**Ixodes ricinus A0A6B0VG42 (Putative netrin axonal chemotropic factor)**

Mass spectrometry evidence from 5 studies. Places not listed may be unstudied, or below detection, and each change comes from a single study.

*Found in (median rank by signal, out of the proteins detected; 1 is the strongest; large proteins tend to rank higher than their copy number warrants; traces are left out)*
- midgut	#66 of 810 (4 studies, 44 to 130)

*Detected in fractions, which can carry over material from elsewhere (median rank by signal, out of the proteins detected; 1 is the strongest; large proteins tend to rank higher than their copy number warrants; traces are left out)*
- hemolymph plasma, blood plasma	#78 of 310 (1 study)

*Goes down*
- midgut of Ixodes ricinus nymphs | two days of feeding vs unfed | 3.8-fold (n=3)
- midgut of adult female Ixodes ricinus ticks | 3 days of feeding vs unfed | 3-fold (n=3)
- midgut of adult female Ixodes ricinus ticks | 5 days of feeding vs unfed | 3.7-fold (n=3)
- midgut of adult female Ixodes ricinus ticks | 4 days after detachment vs unfed | 4.9-fold (n=3)
- midgut of adult female Ixodes ricinus ticks | 6 days after detachment vs unfed | 2.5-fold (n=3)